# Folylpolyglutamate synthase (I79_014780), Cricetulus griseus

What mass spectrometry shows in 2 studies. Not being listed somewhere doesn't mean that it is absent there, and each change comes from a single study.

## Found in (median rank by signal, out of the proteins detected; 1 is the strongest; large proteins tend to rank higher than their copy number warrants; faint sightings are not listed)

CHO-K1GS cells	rank 3300 of 4700 (1 study)
CHO-K1 cells	rank 3800 of 5500 (1 study)

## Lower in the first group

non-antibody-producing CHO-K1GS cells grown in shake-flask culture | stationary phase (168 h) vs exponential growth phase (96 h) | quantified only in Exponential (n=4)